Title: VIT_14s0066g00450 – Altered inheritance of mitochondria protein 32, Vitis vinifera

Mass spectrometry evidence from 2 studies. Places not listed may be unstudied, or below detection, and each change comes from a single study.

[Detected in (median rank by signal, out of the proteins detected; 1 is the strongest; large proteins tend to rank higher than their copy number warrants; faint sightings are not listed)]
- young leaf (Vitis vinifera with Grapevine red blotch virus)  rank 760 of 2400 (1 study)
- young leaf  rank 770 of 2400 (1 study)
- leaf (Vitis vinifera with Grapevine red blotch virus)  rank 1200 of 3000 (1 study)
- leaf petiole (Vitis vinifera with Grapevine red blotch virus)  rank 1600 of 4000 (1 study)
- berry mesocarp  rank 930 of 1400 (1 study)
- leaf  rank 1400 of 2900 (1 study)
- leaf petiole  rank 2200 of 3900 (1 study)

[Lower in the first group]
- veraison vs pre-veraison [berry mesocarp of Niagara Rosada grapevine]: 2.2-fold (n=3)
- post-veraison vs pre-veraison [berry mesocarp of Niagara Rosada grapevine]: 2.3-fold (n=3)